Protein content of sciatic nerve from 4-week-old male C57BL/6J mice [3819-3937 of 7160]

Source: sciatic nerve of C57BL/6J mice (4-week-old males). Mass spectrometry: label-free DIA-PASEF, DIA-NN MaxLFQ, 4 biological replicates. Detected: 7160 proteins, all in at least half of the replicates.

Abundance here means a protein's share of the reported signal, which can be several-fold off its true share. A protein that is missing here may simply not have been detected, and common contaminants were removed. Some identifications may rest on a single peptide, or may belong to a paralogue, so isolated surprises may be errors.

{"gene": "Dmwd", "accession": "Q08274", "description": "Dystrophia myotonica WD repeat-containing protein", "amount (ppm)": 18, "detected in": "4/4"}
{"gene": "Hs1bp3", "accession": "Q3TC93", "description": "HCLS1-binding protein 3", "amount (ppm)": 18, "detected in": "4/4"}
{"gene": "Pdzd8", "accession": "B9EJ80", "description": "PDZ domain-containing protein 8", "amount (ppm)": 18, "detected in": "4/4"}
{"gene": "Slc7a2", "accession": "P18581", "description": "Cationic amino acid transporter 2", "amount (ppm)": 18, "detected in": "4/4"}
{"gene": "Arhgap10", "accession": "Q6Y5D8", "description": "Rho GTPase-activating protein 10", "amount (ppm)": 18, "detected in": "4/4"}
{"gene": "Dlg4", "accession": "Q62108", "description": "Disks large homolog 4", "amount (ppm)": 18, "detected in": "4/4"}
{"gene": "Dcstamp", "accession": "Q7TNJ0", "description": "Dendritic cell-specific transmembrane protein", "amount (ppm)": 18, "detected in": "4/4"}
{"gene": "Mrps23", "accession": "Q8VE22", "description": "Small ribosomal subunit protein mS23", "amount (ppm)": 18, "detected in": "4/4"}
{"gene": "Nxf1", "accession": "Q99JX7", "description": "Nuclear RNA export factor 1", "amount (ppm)": 18, "detected in": "4/4"}
{"gene": "Wnk2", "accession": "Q3UH66", "description": "Serine/threonine-protein kinase WNK2", "amount (ppm)": 18, "detected in": "4/4"}
{"gene": "Hacl1", "accession": "Q9QXE0", "description": "2-hydroxyacyl-CoA lyase 1", "amount (ppm)": 18, "detected in": "4/4"}
{"gene": "Ormdl3", "accession": "Q9CPZ6", "description": "ORM1-like protein 3", "amount (ppm)": 18, "detected in": "4/4"}
{"gene": "Lgals3bp", "accession": "Q07797", "description": "Galectin-3-binding protein", "amount (ppm)": 18, "detected in": "4/4"}
{"gene": "Camsap1", "accession": "A2AHC3", "description": "Calmodulin-regulated spectrin-associated protein 1", "amount (ppm)": 18, "detected in": "4/4"}
{"gene": "Ttc27", "accession": "Q8CD92", "description": "Tetratricopeptide repeat protein 27", "amount (ppm)": 18, "detected in": "4/4"}
{"gene": "Suox", "accession": "Q8R086", "description": "Sulfite oxidase, mitochondrial", "amount (ppm)": 18, "detected in": "4/4"}
{"gene": "Tnip1", "accession": "Q9WUU8", "description": "TNFAIP3-interacting protein 1", "amount (ppm)": 18, "detected in": "4/4"}
{"gene": "Sat2", "accession": "Q6P8J2", "description": "Thialysine N-epsilon-acetyltransferase", "amount (ppm)": 18, "detected in": "4/4"}
{"gene": "Fam162a", "accession": "Q9D6U8", "description": "Protein FAM162A", "amount (ppm)": 18, "detected in": "4/4"}
{"gene": "Tnpo2", "accession": "Q99LG2", "description": "Transportin-2", "amount (ppm)": 18, "detected in": "4/4"}
{"gene": "Dcaf8", "accession": "Q8N7N5", "description": "DDB1- and CUL4-associated factor 8", "amount (ppm)": 18, "detected in": "4/4"}
{"gene": "Abcb7", "accession": "Q61102", "description": "Iron-sulfur clusters transporter ABCB7, mitochondrial", "amount (ppm)": 18, "detected in": "4/4"}
{"gene": "Loxl1", "accession": "P97873", "description": "Lysyl oxidase homolog 1", "amount (ppm)": 18, "detected in": "4/4"}
{"gene": "Mta1/Mta2/Mta3", "accession": "Q8K4B0", "description": "Metastasis-associated protein MTA1", "amount (ppm)": 18, "detected in": "4/4"}
{"gene": "Cox7a2", "accession": "P48771", "description": "Cytochrome c oxidase subunit 7A2, mitochondrial", "amount (ppm)": 18, "detected in": "4/4"}
{"gene": "Cog3", "accession": "Q8CI04", "description": "Conserved oligomeric Golgi complex subunit 3", "amount (ppm)": 18, "detected in": "4/4"}
{"gene": "Tmem201", "accession": "A2A8U2", "description": "Transmembrane protein 201", "amount (ppm)": 18, "detected in": "4/4"}
{"gene": "Hgfac", "accession": "Q9R098", "description": "Hepatocyte growth factor activator serine protease", "amount (ppm)": 18, "detected in": "4/4"}
{"gene": "Ppm1h", "accession": "Q3UYC0", "description": "Protein phosphatase 1H", "amount (ppm)": 18, "detected in": "4/4"}
{"gene": "Exoc6b", "accession": "A6H5Z3", "description": "Exocyst complex component 6B", "amount (ppm)": 18, "detected in": "4/4"}
{"gene": "Tpcn1", "accession": "Q9EQJ0", "description": "Two pore calcium channel protein 1", "amount (ppm)": 18, "detected in": "4/4"}
{"gene": "Prr15", "accession": "Q9D1T5", "description": "Proline-rich protein 15", "amount (ppm)": 18, "detected in": "4/4"}
{"gene": "Vps13c", "accession": "Q8BX70", "description": "Intermembrane lipid transfer protein VPS13C", "amount (ppm)": 18, "detected in": "4/4"}
{"gene": "Trip6", "accession": "Q9Z1Y4", "description": "Thyroid receptor-interacting protein 6", "amount (ppm)": 18, "detected in": "4/4"}
{"gene": "Mrps30", "accession": "Q9D0G0", "description": "Large ribosomal subunit protein mL65", "amount (ppm)": 18, "detected in": "4/4"}
{"gene": "Eps8", "accession": "Q08509", "description": "Epidermal growth factor receptor kinase substrate 8", "amount (ppm)": 18, "detected in": "4/4"}
{"gene": "Kif1b", "accession": "Q60575", "description": "Kinesin-like protein KIF1B", "amount (ppm)": 18, "detected in": "4/4"}
{"gene": "Pip5k1c", "accession": "O70161", "description": "Phosphatidylinositol 4-phosphate 5-kinase type-1 gamma", "amount (ppm)": 18, "detected in": "4/4"}
{"gene": "Synpo", "accession": "Q8CC35", "description": "Synaptopodin", "amount (ppm)": 18, "detected in": "4/4"}
{"gene": "Celf1", "accession": "P28659", "description": "CUGBP Elav-like family member 1", "amount (ppm)": 18, "detected in": "4/4"}
{"gene": "Sh3tc2", "accession": "Q80VA5", "description": "SH3 domain and tetratricopeptide repeat-containing protein 2", "amount (ppm)": 18, "detected in": "4/4"}
{"gene": "Washc5", "accession": "Q8C2E7", "description": "WASH complex subunit 5", "amount (ppm)": 18, "detected in": "4/4"}
{"gene": "Ovca2", "accession": "Q9D7E3", "description": "Esterase OVCA2", "amount (ppm)": 18, "detected in": "4/4"}
{"gene": "Nadk", "accession": "P58058", "description": "NAD kinase", "amount (ppm)": 18, "detected in": "4/4"}
{"gene": "Dtymk", "accession": "P97930", "description": "Thymidylate kinase", "amount (ppm)": 18, "detected in": "4/4"}
{"gene": "Impa2", "accession": "Q91UZ5", "description": "Inositol monophosphatase 2", "amount (ppm)": 18, "detected in": "4/4"}
{"gene": "Txlna", "accession": "Q6PAM1", "description": "Alpha-taxilin", "amount (ppm)": 18, "detected in": "4/4"}
{"gene": "Ptgs1", "accession": "P22437", "description": "Prostaglandin G/H synthase 1", "amount (ppm)": 18, "detected in": "4/4"}
{"gene": "Cmtr1", "accession": "Q9DBC3", "description": "Cap-specific mRNA (nucleoside-2'-O-)-methyltransferase 1", "amount (ppm)": 18, "detected in": "4/4"}
{"gene": "Daam1", "accession": "Q8BPM0", "description": "Disheveled-associated activator of morphogenesis 1", "amount (ppm)": 18, "detected in": "4/4"}
{"gene": "Arl15", "accession": "Q8BGR6", "description": "ADP-ribosylation factor-like protein 15", "amount (ppm)": 18, "detected in": "4/4"}
{"gene": "Vamp1", "accession": "Q62442", "description": "Vesicle-associated membrane protein 1", "amount (ppm)": 18, "detected in": "4/4"}
{"gene": "Aox1", "accession": "O54754", "description": "Aldehyde oxidase 1", "amount (ppm)": 18, "detected in": "4/4"}
{"gene": "Gdpgp1", "accession": "Q3TLS3", "description": "GDP-D-glucose phosphorylase 1", "amount (ppm)": 18, "detected in": "4/4"}
{"gene": "Pkd2", "accession": "O35245", "description": "Polycystin-2", "amount (ppm)": 18, "detected in": "4/4"}
{"gene": "Naa25", "accession": "Q8BWZ3", "description": "N-alpha-acetyltransferase 25, NatB auxiliary subunit", "amount (ppm)": 18, "detected in": "4/4"}
{"gene": "Fahd2", "accession": "Fahd2", "description": "", "amount (ppm)": 18, "detected in": "4/4"}
{"gene": "Sash1", "accession": "P59808", "description": "SAM and SH3 domain-containing protein 1", "amount (ppm)": 18, "detected in": "4/4"}
{"gene": "Wwc2", "accession": "Q6NXJ0", "description": "Protein WWC2", "amount (ppm)": 18, "detected in": "4/4"}
{"gene": "Anapc5", "accession": "Q8BTZ4", "description": "Anaphase-promoting complex subunit 5", "amount (ppm)": 17, "detected in": "4/4"}
{"gene": "Dpy19l1", "accession": "A6X919", "description": "Protein C-mannosyl-transferase DPY19L1", "amount (ppm)": 17, "detected in": "4/4"}
{"gene": "Baz1b", "accession": "Q9Z277", "description": "Tyrosine-protein kinase BAZ1B", "amount (ppm)": 17, "detected in": "4/4"}
{"gene": "Sec23b", "accession": "Q9D662", "description": "Protein transport protein Sec23B", "amount (ppm)": 17, "detected in": "4/4"}
{"gene": "Slc43a1", "accession": "Q8BSM7", "description": "Large neutral amino acids transporter small subunit 3", "amount (ppm)": 17, "detected in": "4/4"}
{"gene": "Nexn", "accession": "Q7TPW1", "description": "Nexilin", "amount (ppm)": 17, "detected in": "4/4"}
{"gene": "Glt8d1", "accession": "Q6NSU3", "description": "Glycosyltransferase 8 domain-containing protein 1", "amount (ppm)": 17, "detected in": "4/4"}
{"gene": "Smyd5", "accession": "Q3TYX3", "description": "Protein-lysine N-trimethyltransferase SMYD5", "amount (ppm)": 17, "detected in": "4/4"}
{"gene": "Pard3", "accession": "Q99NH2", "description": "Partitioning defective 3 homolog", "amount (ppm)": 17, "detected in": "4/4"}
{"gene": "Cplx2", "accession": "P84086", "description": "Complexin-2", "amount (ppm)": 17, "detected in": "4/4"}
{"gene": "Syngr3", "accession": "Q8R191", "description": "Synaptogyrin-3", "amount (ppm)": 17, "detected in": "4/4"}
{"gene": "Oxa1l", "accession": "Q8BGA9", "description": "Mitochondrial inner membrane protein OXA1L", "amount (ppm)": 17, "detected in": "4/4"}
{"gene": "Mib1", "accession": "Q80SY4", "description": "E3 ubiquitin-protein ligase MIB1", "amount (ppm)": 17, "detected in": "4/4"}
{"gene": "Naa35", "accession": "Q6PHQ8", "description": "N-alpha-acetyltransferase 35, NatC auxiliary subunit", "amount (ppm)": 17, "detected in": "4/4"}
{"gene": "Dennd4b", "accession": "Q3U1Y4", "description": "DENN domain-containing protein 4B", "amount (ppm)": 17, "detected in": "4/4"}
{"gene": "Usp11/Usp15/Usp4", "accession": "Q99K46", "description": "Ubiquitin carboxyl-terminal hydrolase 11", "amount (ppm)": 17, "detected in": "4/4"}
{"gene": "Prmt3", "accession": "Q922H1", "description": "Protein arginine N-methyltransferase 3", "amount (ppm)": 17, "detected in": "4/4"}
{"gene": "Poglut2", "accession": "Q9JHP7", "description": "Protein O-glucosyltransferase 2", "amount (ppm)": 17, "detected in": "4/4"}
{"gene": "Slc39a7", "accession": "Q31125", "description": "Zinc transporter SLC39A7", "amount (ppm)": 17, "detected in": "4/4"}
{"gene": "Rap2c", "accession": "Q8BU31", "description": "Ras-related protein Rap-2c", "amount (ppm)": 17, "detected in": "4/4"}
{"gene": "Tmem126a", "accession": "Q9D8Y1", "description": "Transmembrane protein 126A", "amount (ppm)": 17, "detected in": "4/4"}
{"gene": "Sik3", "accession": "Q6P4S6", "description": "Serine/threonine-protein kinase SIK3", "amount (ppm)": 17, "detected in": "4/4"}
{"gene": "Ubxn2b", "accession": "Q0KL01", "description": "UBX domain-containing protein 2B", "amount (ppm)": 17, "detected in": "3/4"}
{"gene": "Man2b1", "accession": "O09159", "description": "Lysosomal alpha-mannosidase", "amount (ppm)": 17, "detected in": "4/4"}
{"gene": "Kyat3", "accession": "Q71RI9", "description": "Kynurenine--oxoglutarate transaminase 3", "amount (ppm)": 17, "detected in": "4/4"}
{"gene": "Pctp", "accession": "P53808", "description": "Phosphatidylcholine transfer protein", "amount (ppm)": 17, "detected in": "4/4"}
{"gene": "Ppp1r9b", "accession": "Q6R891", "description": "Neurabin-2", "amount (ppm)": 17, "detected in": "4/4"}
{"gene": "Psmb10", "accession": "O35955", "description": "Proteasome subunit beta type-10", "amount (ppm)": 17, "detected in": "4/4"}
{"gene": "Ankmy2", "accession": "Q3TPE9", "description": "Ankyrin repeat and MYND domain-containing protein 2", "amount (ppm)": 17, "detected in": "4/4"}
{"gene": "Rae1", "accession": "Q8C570", "description": "mRNA export factor", "amount (ppm)": 17, "detected in": "4/4"}
{"gene": "Mmp2", "accession": "P33434", "description": "72 kDa type IV collagenase", "amount (ppm)": 17, "detected in": "4/4"}
{"gene": "Oscp1", "accession": "Q8BHW2", "description": "Protein OSCP1", "amount (ppm)": 17, "detected in": "4/4"}
{"gene": "Galnt16", "accession": "Q9JJ61", "description": "Polypeptide N-acetylgalactosaminyltransferase 16", "amount (ppm)": 17, "detected in": "4/4"}
{"gene": "Snx16", "accession": "Q8C080", "description": "Sorting nexin-16", "amount (ppm)": 17, "detected in": "4/4"}
{"gene": "Smchd1", "accession": "Q6P5D8", "description": "Structural maintenance of chromosomes flexible hinge domain-containing protein 1", "amount (ppm)": 17, "detected in": "4/4"}
{"gene": "Reps2", "accession": "Q80XA6", "description": "RalBP1-associated Eps domain-containing protein 2", "amount (ppm)": 17, "detected in": "4/4"}
{"gene": "Otud7a/Otud7b", "accession": "Q8R554", "description": "OTU domain-containing protein 7A", "amount (ppm)": 17, "detected in": "4/4"}
{"gene": "Sqle", "accession": "P52019", "description": "Squalene monooxygenase", "amount (ppm)": 17, "detected in": "4/4"}
{"gene": "Xrcc6", "accession": "P23475", "description": "X-ray repair cross-complementing protein 6", "amount (ppm)": 17, "detected in": "4/4"}
{"gene": "Ufsp2", "accession": "Q99K23", "description": "Ufm1-specific protease 2", "amount (ppm)": 17, "detected in": "4/4"}
{"gene": "Fmo5", "accession": "P97872", "description": "Flavin-containing monooxygenase 5", "amount (ppm)": 17, "detected in": "4/4"}
{"gene": "Nasp", "accession": "Q99MD9", "description": "Nuclear autoantigenic sperm protein", "amount (ppm)": 17, "detected in": "4/4"}
{"gene": "Adhfe1", "accession": "Q8R0N6", "description": "Hydroxyacid-oxoacid transhydrogenase, mitochondrial", "amount (ppm)": 17, "detected in": "4/4"}
{"gene": "Hspb6", "accession": "Q5EBG6", "description": "Heat shock protein beta-6", "amount (ppm)": 17, "detected in": "4/4"}
{"gene": "Gas2", "accession": "P11862", "description": "Growth arrest-specific protein 2", "amount (ppm)": 17, "detected in": "4/4"}
{"gene": "Pecr", "accession": "Q99MZ7", "description": "Peroxisomal trans-2-enoyl-CoA reductase", "amount (ppm)": 17, "detected in": "4/4"}
{"gene": "Sparcl1", "accession": "P70663", "description": "SPARC-like protein 1", "amount (ppm)": 17, "detected in": "4/4"}
{"gene": "Tax1bp1", "accession": "Q3UKC1", "description": "Tax1-binding protein 1 homolog", "amount (ppm)": 17, "detected in": "4/4"}
{"gene": "Zeb2", "accession": "Q9R0G7", "description": "Zinc finger E-box-binding homeobox 2", "amount (ppm)": 17, "detected in": "4/4"}
{"gene": "Rbsn", "accession": "Q80Y56", "description": "Rabenosyn-5", "amount (ppm)": 17, "detected in": "4/4"}
{"gene": "Fez2", "accession": "Q6TYB5", "description": "Fasciculation and elongation protein zeta-2", "amount (ppm)": 17, "detected in": "4/4"}
{"gene": "Rnf123", "accession": "Q5XPI3", "description": "E3 ubiquitin-protein ligase RNF123", "amount (ppm)": 17, "detected in": "4/4"}
{"gene": "Dnajc2", "accession": "P54103", "description": "DnaJ homolog subfamily C member 2", "amount (ppm)": 17, "detected in": "4/4"}
{"gene": "Dis3", "accession": "Q9CSH3", "description": "Exosome complex exonuclease RRP44", "amount (ppm)": 17, "detected in": "4/4"}
{"gene": "Ctbs", "accession": "Q8R242", "description": "Di-N-acetylchitobiase", "amount (ppm)": 17, "detected in": "4/4"}
{"gene": "Fry", "accession": "E9Q8I9", "description": "Protein furry homolog", "amount (ppm)": 17, "detected in": "4/4"}
{"gene": "Aldh3b2", "accession": "E9Q3E1", "description": "Aldehyde dehydrogenase family 3 member B2", "amount (ppm)": 17, "detected in": "4/4"}
{"gene": "Mtfr1l", "accession": "Q9CWE0", "description": "Mitochondrial fission regulator 1-like", "amount (ppm)": 17, "detected in": "4/4"}
{"gene": "Cep170b", "accession": "Q80U49", "description": "Centrosomal protein of 170 kDa protein B", "amount (ppm)": 17, "detected in": "4/4"}
{"gene": "Hdac6", "accession": "Q9Z2V5", "description": "Protein deacetylase HDAC6", "amount (ppm)": 17, "detected in": "4/4"}